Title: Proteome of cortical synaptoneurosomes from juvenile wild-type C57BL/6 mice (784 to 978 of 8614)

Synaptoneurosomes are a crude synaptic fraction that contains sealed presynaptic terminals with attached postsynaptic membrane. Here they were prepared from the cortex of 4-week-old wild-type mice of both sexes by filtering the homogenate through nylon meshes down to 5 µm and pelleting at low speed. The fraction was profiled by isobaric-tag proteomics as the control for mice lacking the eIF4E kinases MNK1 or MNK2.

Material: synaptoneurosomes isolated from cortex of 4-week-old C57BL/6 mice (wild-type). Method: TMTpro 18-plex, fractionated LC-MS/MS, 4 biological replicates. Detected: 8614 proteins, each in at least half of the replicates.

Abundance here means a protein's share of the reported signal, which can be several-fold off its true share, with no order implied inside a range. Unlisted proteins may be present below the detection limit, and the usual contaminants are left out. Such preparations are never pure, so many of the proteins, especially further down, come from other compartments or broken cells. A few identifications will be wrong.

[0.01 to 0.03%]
* Abcd3, ATP-binding cassette sub-family D member 3 [P55096]; known location: peroxisome
* Abi1, Abl interactor 1 [Q8CBW3]; known location: cytoplasm and nucleus
* Abr, Active breakpoint cluster region-related protein [Q5SSL4]; known location: cell projection and dendritic spine
* Acadvl, Very long-chain specific acyl-CoA dehydrogenase, mitochondrial [P50544]; known location: mitochondrion
* Acot9/Acot10, Acyl-coenzyme A thioesterase 9, mitochondrial [Q9R0X4]; known location: mitochondrion
* Acsl1, Long-chain-fatty-acid--CoA ligase 1 [P41216]; known location: mitochondrion and peroxisome
* Acsl3, Fatty acid CoA ligase Acsl3 [Q9CZW4]; known location: mitochondrion and peroxisome
* Actr1a, Alpha-centractin [P61164]; known location: cytoplasm and cytoskeleton
* Adh5, Alcohol dehydrogenase class-3 [P28474]; known location: cytoplasm
* Ahcy, Adenosylhomocysteinase [P50247]; known location: cytoplasm and melanosome
* Aifm1, Apoptosis-inducing factor 1, mitochondrial [Q9Z0X1]; known location: mitochondrion and cytoplasm
* Ak3, GTP:AMP phosphotransferase AK3, mitochondrial [Q9WTP7]; known location: mitochondrion
* Akap12, A-kinase anchor protein 12 [Q9WTQ5]; known location: cytoplasm and cytoskeleton
* Akr1a1, Aldo-keto reductase family 1 member A1 [Q9JII6]; known location: cytoplasm and cytosol
* Aldh1b1, Aldehyde dehydrogenase X, mitochondrial [Q9CZS1]; known location: mitochondrion
* Anxa5, Annexin A5 [P48036]
* Ap1g1, AP-1 complex subunit gamma-1 [P22892]; known location: Golgi and cytoplasmic vesicle
* Arhgap39, Rho GTPase-activating protein 39 [H7BX46]
* Arvcf, Splicing regulator ARVCF [P98203]; known location: cell junction and adherens junction
* Asrgl1, Isoaspartyl peptidase/L-asparaginase [Q8C0M9]; known location: cytoplasm
* Atp1b3, Sodium/potassium-transporting ATPase subunit beta-3 [P97370]; known location: apical cell membrane and basolateral cell membrane
* Atp5mg, ATP synthase F(0) complex subunit g, mitochondrial [Q9CPQ8]; known location: mitochondrion
* Atp6v0c, V-type proton ATPase 16 kDa proteolipid subunit c [P63082]; known location: cytoplasmic vesicle and clathrin-coated vesicle membrane
* Atp6v0d1, V-type proton ATPase subunit d 1 [P51863]; known location: membrane and lysosome
* Bcr, Breakpoint cluster region protein [Q6PAJ1]; known location: postsynaptic density and cell projection
* Bltp1, Bridge-like lipid transfer protein family member 1 [A2AAE1]; known location: cell membrane and endoplasmic reticulum
* Bphl, Serine hydrolase BPHL [Q8R164]; known location: mitochondrion
* C1qbp, Complement component 1 Q subcomponent-binding protein, mitochondrial [O35658]; known location: mitochondrion and nucleus
* Ca2, Carbonic anhydrase 2 [P00920]; known location: cytoplasm and cell membrane
* Cacna1b, Voltage-dependent N-type calcium channel subunit alpha-1B [O55017]; known location: membrane
* Cacna2d2, Voltage-dependent calcium channel subunit alpha-2/delta-2 [Q6PHS9]; known location: membrane
* Camsap2, Calmodulin-regulated spectrin-associated protein 2 [Q8C1B1]; known location: cytoplasm and cytoskeleton
* Capn2, Calpain-2 catalytic subunit [O08529]; known location: cytoplasm and cell membrane
* Capn5, Calpain-5 [O08688]
* Cdkl5, Cyclin-dependent kinase-like 5 [Q3UTQ8]; known location: nucleus and cytoplasm
* Cisd1, CDGSH iron-sulfur domain-containing protein 1 [Q91WS0]; known location: mitochondrion
* Cnot1, CCR4-NOT transcription complex subunit 1 [Q6ZQ08]; known location: cytoplasm and p-body
* Crym, Ketimine reductase mu-crystallin [O54983]; known location: cytoplasm
* Cse1l, Exportin-2 [Q9ERK4]; known location: cytoplasm and nucleus
* Ctbp1, C-terminal-binding protein 1 [O88712]; known location: cytoplasm and nucleus
* Ctnnd1, Catenin delta-1 [P30999]; known location: cell junction and adherens junction
* Cul1, Cullin-1 [Q9WTX6]
* Cyb5r3, NADH-cytochrome b5 reductase 3 [Q9DCN2]; known location: endoplasmic reticulum and mitochondrion
* Cyp46a1, Cholesterol 24-hydroxylase [Q9WVK8]; known location: endoplasmic reticulum and microsome membrane
* Dars1, Aspartate--tRNA ligase, cytoplasmic [Q922B2]; known location: cytoplasm
* Dgkb, Diacylglycerol kinase beta [Q6NS52]; known location: postsynaptic cell membrane and cell membrane
* Dmxl1, DmX-like protein 1 [Q6PNC0]
* Dnaja1, DnaJ homolog subfamily A member 1 [P63037]; known location: membrane and cytoplasm
* Dnaja2, DnaJ homolog subfamily A member 2 [Q9QYJ0]; known location: membrane
* Dock9, Dedicator of cytokinesis 9 [E9QMR2]
* Dync1li2, Cytoplasmic dynein 1 light intermediate chain 2 [Q6PDL0]; known location: cytoplasm and cytoskeleton
* Efhd2, EF-hand domain-containing protein D2 [Q9D8Y0]; known location: membrane raft
* Efr3b, Protein EFR3 homolog B [Q6ZQ18]; known location: cell membrane and cytoplasm
* Eif4b, Eukaryotic translation initiation factor 4B [Q8BGD9]
* Elfn2, Protein phosphatase 1 regulatory subunit 29 [Q68FM6]; known location: membrane
* Elmo2, Engulfment and cell motility protein 2 [Q8BHL5]; known location: cytoplasm and cytosol
* Emc1, ER membrane protein complex subunit 1 [Q8C7X2]; known location: endoplasmic reticulum
* Enah, Protein enabled homolog [Q03173]; known location: cytoplasm and cytoskeleton
* Exoc2, Exocyst complex component 2 [Q9D4H1]; known location: midbody and midbody ring
* Exoc4, Exocyst complex component 4 [O35382]; known location: midbody and midbody ring
* Exoc7, Exocyst complex component 7 [O35250]; known location: cytoplasm and cytosol
* Exoc8, Exocyst complex component 8 [Q6PGF7]; known location: cytoplasm and perinuclear region
* Fabp3, Fatty acid-binding protein, heart [P11404]; known location: cytoplasm
* Fbxo41, F-box only protein 41 [Q6NS60]
* Flnb, Filamin-B [Q80X90]; known location: cytoplasm and cell cortex
* Fmn2, Formin-2 [Q9JL04]; known location: cytoplasm and cytoskeleton
* G6pdx, Glucose-6-phosphate 1-dehydrogenase X [Q00612]; known location: cytoplasm and cytosol
* Gabbr1, Gamma-aminobutyric acid type B receptor subunit 1 [Q9WV18]; known location: cell membrane and postsynaptic cell membrane
* Gabra1, Gamma-aminobutyric acid receptor subunit alpha-1 [P62812]; known location: postsynaptic cell membrane and cell membrane
* Gapvd1, GTPase-activating protein and VPS9 domain-containing protein 1 [Q6PAR5]; known location: membrane and endosome
* Gdap1, Ganglioside-induced differentiation-associated protein 1 [O88741]; known location: mitochondrion and cytoplasm
* Git1, ARF GTPase-activating protein GIT1 [Q68FF6]; known location: cytoplasm and presynapse
* Gmps, GMP synthase [glutamine-hydrolyzing] [Q3THK7]; known location: cytoplasm and cytosol
* Gna13, Guanine nucleotide-binding protein subunit alpha-13 [P27601]; known location: membrane and melanosome
* Gnb1, Guanine nucleotide-binding protein G(I)/G(S)/G(T) subunit beta-1 [P62874]
* Gpd1l, Glycerol-3-phosphate dehydrogenase 1-like protein [Q3ULJ0]; known location: cytoplasm
* Gpm6b, Neuronal membrane glycoprotein M6-b [P35803]; known location: membrane and cell membrane
* Grk2, Beta-adrenergic receptor kinase 1 [Q99MK8]; known location: cytoplasm and cell membrane
* Gsk3b, Glycogen synthase kinase-3 beta [Q9WV60]; known location: cytoplasm and nucleus
* Gspt1, Eukaryotic peptide chain release factor GTP-binding subunit ERF3A [Q8R050]
* Gsto1, Glutathione S-transferase omega-1 [O09131]; known location: cytoplasm and cytosol
* Hadh, Hydroxyacyl-coenzyme A dehydrogenase, mitochondrial [Q61425]; known location: mitochondrion and nucleus
* Hip1, Huntingtin-interacting protein 1 [Q8VD75]; known location: cytoplasm and nucleus
* Hnrnpa1, Heterogeneous nuclear ribonucleoprotein A1 [P49312]; known location: nucleus and cytoplasm
* Hnrnpc, Heterogeneous nuclear ribonucleoproteins C1/C2 [Q9Z204]; known location: nucleus
* Impa1, Inositol monophosphatase 1 [O55023]; known location: cytoplasm
* Inpp4a, Inositol polyphosphate-4-phosphatase type I A [Q9EPW0]; known location: early endosome membrane and recycling endosome membrane
* Ipo7, Importin-7 [Q9EPL8]; known location: cytoplasm and nucleus
* Iqgap2, Ras GTPase-activating-like protein IQGAP2 [Q3UQ44]
* Itgav, Integrin alpha-V [P43406]; known location: cell membrane and cell junction
* Itpka, Inositol-trisphosphate 3-kinase A [Q8R071]; known location: cytoplasm and cytoskeleton
* Itsn2, Intersectin-2 [Q9Z0R6]; known location: cytoplasm
* Ivd, Isovaleryl-CoA dehydrogenase, mitochondrial [Q9JHI5]; known location: mitochondrion
* Kcnab2, Voltage-gated potassium channel subunit beta-2 [P62482]; known location: cytoplasm and membrane
* Lars1, Leucine--tRNA ligase, cytoplasmic [Q8BMJ2]; known location: cytoplasm
* Lingo1, Leucine-rich repeat and immunoglobulin-like domain-containing nogo receptor-interacting protein 1 [Q9D1T0]; known location: cell membrane
* Lrp1b, Low-density lipoprotein receptor-related protein 1B [Q9JI18]; known location: membrane
* Maoa, Amine oxidase [flavin-containing] A [Q64133]; known location: mitochondrion
* Map2k1, Dual specificity mitogen-activated protein kinase kinase 1 [P31938]; known location: cytoplasm and cytoskeleton
* Map2k2, Dual specificity mitogen-activated protein kinase kinase 2 [Q63932]; known location: cytoplasm and membrane
* Mapk10, Mitogen-activated protein kinase 10 [Q61831]; known location: cytoplasm and membrane
* Mfn2, Mitofusin-2 [Q80U63]; known location: mitochondrion
* Mia3, Transport and Golgi organization protein 1 homolog [Q8BI84]; known location: endoplasmic reticulum
* Mmut, Methylmalonyl-CoA mutase, mitochondrial [P16332]; known location: mitochondrion and cytoplasm
* Mon2, Protein MON2 homolog [Q80TL7]; known location: early endosome membrane
* Mtch1, Mitochondrial carrier homolog 1 [Q791T5]; known location: mitochondrion
* Mtco2, Cytochrome c oxidase subunit 2 [P00405]; known location: mitochondrion
* Myo1b, Unconventional myosin-Ib [P46735]
* Nars1, Asparagine--tRNA ligase, cytoplasmic [Q8BP47]; known location: cytoplasm
* Nceh1, Neutral cholesterol ester hydrolase 1 [Q8BLF1]; known location: cell membrane and microsome
* Nckipsd, NCK-interacting protein with SH3 domain [Q9ESJ4]; known location: nucleus
* Ndrg4, Protein NDRG4 [Q8BTG7]; known location: cytoplasm and cytosol
* Ndufa10, NADH dehydrogenase [ubiquinone] 1 alpha subcomplex subunit 10, mitochondrial [Q99LC3]; known location: mitochondrion
* Ndufa6, NADH dehydrogenase [ubiquinone] 1 alpha subcomplex subunit 6 [Q9CQZ5]; known location: mitochondrion
* Ndufab1, Acyl carrier protein, mitochondrial [Q9CR21]; known location: mitochondrion
* Ndufs4, NADH dehydrogenase [ubiquinone] iron-sulfur protein 4, mitochondrial [Q9CXZ1]; known location: mitochondrion
* Ndufv2, NADH dehydrogenase [ubiquinone] flavoprotein 2, mitochondrial [Q9D6J6]; known location: mitochondrion
* Nectin1, Nectin-1 [Q9JKF6]; known location: cell membrane and cell junction
* Neo1, Neogenin [P97798]; known location: cell membrane
* Nln, Neurolysin, mitochondrial [Q91YP2]; known location: mitochondrion and cytoplasm
* Nomo1, BOS complex subunit NOMO1 [Q6GQT9]; known location: endoplasmic reticulum
* Nwd2, NACHT and WD repeat domain-containing protein 2 [Q6P5U7]
* Oga, Protein O-GlcNAcase [Q9EQQ9]; known location: cytoplasm and nucleus
* Osbpl1a, Oxysterol-binding protein-related protein 1 [Q91XL9]; known location: late endosome
* Pde10a, cAMP and cAMP-inhibited cGMP 3',5'-cyclic phosphodiesterase 10A [Q8CA95]; known location: cytoplasm and cytosol
* Pik3r4, Phosphoinositide 3-kinase regulatory subunit 4 [Q8VD65]; known location: late endosome and cytoplasmic vesicle
* Pitpnm2, Membrane-associated phosphatidylinositol transfer protein 2 [Q6ZPQ6]; known location: endomembrane system and cytoplasm
* Pkp4, Plakophilin-4 [Q68FH0]; known location: cell junction and desmosome
* Plcg1, 1-phosphatidylinositol 4,5-bisphosphate phosphodiesterase gamma-1 [Q62077]; known location: cell projection and lamellipodium
* Plcl1, Inactive phospholipase C-like protein 1 [Q3USB7]; known location: cytoplasm
* Plcl2, Inactive phospholipase C-like protein 2 [Q8K394]; known location: cytoplasm
* Plppr4, Phospholipid phosphatase-related protein type 4 [Q7TME0]; known location: postsynaptic density membrane
* Plxna2, Plexin-A2 [P70207]; known location: cell membrane
* Plxnb1, Plexin-B1 [Q8CJH3]; known location: cell membrane
* Plxnb2, Plexin-B2 [B2RXS4]; known location: cell membrane
* Plxnc1, Plexin-C1 [Q9QZC2]; known location: membrane
* Pmpca, Mitochondrial-processing peptidase subunit alpha [Q9DC61]; known location: mitochondrion
* Ppp1ca, Serine/threonine-protein phosphatase PP1-alpha catalytic subunit [P62137]; known location: cytoplasm and nucleus
* Ppp1r21, Protein phosphatase 1 regulatory subunit 21 [Q3TDD9]; known location: early endosome
* Ppp3r1, Calcineurin subunit B type 1 [Q63810]; known location: cytoplasm and cytosol
* Prex1, Phosphatidylinositol 3,4,5-trisphosphate-dependent Rac exchanger 1 protein [Q69ZK0]; known location: cytoplasm and cytosol
* Prickle2, Prickle-like protein 2 [Q80Y24]; known location: nucleus
* Prmt8, Protein arginine N-methyltransferase 8 [Q6PAK3]; known location: cell membrane
* Prnp, Major prion protein [P04925]; known location: cell membrane and Golgi
* Psmc5, 26S proteasome regulatory subunit 8 [P62196]; known location: cytoplasm and nucleus
* Psmd12, 26S proteasome non-ATPase regulatory subunit 12 [Q9D8W5]
* Ptpra, Receptor-type tyrosine-protein phosphatase alpha [P18052]; known location: cell membrane and cell junction
* Qdpr, Dihydropteridine reductase [Q8BVI4]
* Rab10, Ras-related protein Rab-10 [P61027]; known location: cytoplasmic vesicle membrane and Golgi
* Rab12, Ras-related protein Rab-12 [P35283]; known location: recycling endosome membrane and lysosome
* Rab3c, Ras-related protein Rab-3C [P62823]; known location: cell membrane
* Rab3gap1, Rab3 GTPase-activating protein catalytic subunit [A0A1D5RLG3]
* Rab6a, Ras-related protein Rab-6A [P35279]; known location: Golgi and cytoplasmic vesicle
* Rala, Ras-related protein Ral-A [P63321]; known location: cell membrane and cleavage furrow
* Ralgapa1, Ral GTPase-activating protein subunit alpha-1 [Q6GYP7]; known location: cytoplasm and nucleus
* Rimbp2, RIMS-binding protein 2 [A0A571BDA2]
* Rpn1, Dolichyl-diphosphooligosaccharide--protein glycosyltransferase subunit 1 [Q91YQ5]; known location: endoplasmic reticulum
* Rps3, Small ribosomal subunit protein uS3 [P62908]; known location: cytoplasm and nucleus
* Sacm1l, Phosphatidylinositol-3-phosphatase SAC1 [Q9EP69]; known location: endoplasmic reticulum and Golgi
* Samm50, Sorting and assembly machinery component 50 homolog [Q8BGH2]; known location: mitochondrion and cytoplasm
* Sars1, Serine--tRNA ligase, cytoplasmic [P26638]; known location: cytoplasm and nucleus
* Scai, Protein SCAI [Q8C8N2]; known location: membrane and nucleus
* Scamp5, Secretory carrier-associated membrane protein 5 [Q9JKD3]; known location: cell membrane and Golgi
* Sec23a, Protein transport protein Sec23A [Q01405]; known location: cytoplasmic vesicle and copii-coated vesicle membrane
* Sec31a, Protein transport protein Sec31A [Q3UPL0]; known location: cytoplasm and cytoplasmic vesicle
* Sfpq, Splicing factor, proline- and glutamine-rich [Q8VIJ6]; known location: nucleus and cytoplasm
* Sh3gl1, Endophilin-A2 [Q62419]; known location: cytoplasm and early endosome membrane
* Sh3glb1, Endophilin-B1 [Q9JK48]; known location: cytoplasm and Golgi
* Slc27a4, Long-chain fatty acid transport protein 4 [Q91VE0]; known location: endoplasmic reticulum
* Slc2a3, Solute carrier family 2, facilitated glucose transporter member 3 [P32037]; known location: cell membrane and perikaryon
* Slc6a17, Sodium-dependent neutral amino acid transporter SLC6A17 [Q8BJI1]; known location: cytoplasmic vesicle and secretory vesicle
* Slk, STE20-like serine/threonine-protein kinase [O54988]; known location: cytoplasm
* Sod2, Superoxide dismutase [Mn], mitochondrial [P09671]; known location: mitochondrion
* Speg, Striated muscle-specific serine/threonine-protein kinase [Q62407]; known location: nucleus
* Strn4, Striatin-4 [P58404]; known location: cytoplasm and membrane
* Suclg2, Succinate--CoA ligase [GDP-forming] subunit beta, mitochondrial [Q9Z2I8]; known location: mitochondrion
* Syp, Synaptophysin [Q62277]; known location: cytoplasmic vesicle and secretory vesicle
* Tagln3, Transgelin-3 [Q9R1Q8]
* Taok1, Serine/threonine-protein kinase TAO1 [Q5F2E8]; known location: cytoplasm
* Tbc1d10b, TBC1 domain family member 10B [Q8BHL3]; known location: cytoplasm
* Tenm2, Teneurin-2 [Q9WTS5]; known location: cell membrane and presynaptic cell membrane
* Tf, Serotransferrin [Q921I1]; known location: secreted
* Tfrc, Transferrin receptor protein 1 [Q62351]; known location: cell membrane and melanosome
* Thop1, Thimet oligopeptidase [Q8C1A5]; known location: cytoplasm
* Tjp2, Tight junction protein 2 [A0A3B2WCN9]
* Tppp, Tubulin polymerization-promoting protein [Q7TQD2]; known location: Golgi and cytoplasm
* Trappc8, Trafficking protein particle complex 8 [A0A286YCX6]
* Ubqln2, Ubiquilin-2 [Q9QZM0]; known location: cytoplasm and nucleus
* Vcan, Versican core protein [Q62059]; known location: secreted and extracellular space
* Vgf, Neurosecretory protein VGF [Q0VGU4]; known location: secreted and cytoplasmic vesicle
* Vps13d, Vacuolar protein sorting 13D [B1ART2]
* Vps26b, Vacuolar protein sorting-associated protein 26B [Q8C0E2]; known location: cytoplasm and membrane
* Wars1, Tryptophan--tRNA ligase, cytoplasmic [P32921]; known location: cytoplasm
* Wnk2, Serine/threonine-protein kinase WNK2 [Q3UH66]; known location: cytoplasm and cell membrane
* Zzef1, Zinc finger ZZ-type and EF-hand domain-containing protein 1 [Q5SSH7]